Title: wdr82, WD repeat-containing protein 82 in Danio rerio

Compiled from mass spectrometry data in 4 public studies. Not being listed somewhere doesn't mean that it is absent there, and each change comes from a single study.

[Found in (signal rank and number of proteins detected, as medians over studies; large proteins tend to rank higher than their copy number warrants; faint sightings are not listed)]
* larva — no. 1900 of 6000 (1 study)
* larval trunk — no. 2700 of 5700 (1 study)
* embryo — no. 3300 of 7700 (1 study)
* PAC2 cells — no. 3300 of 6400 (1 study)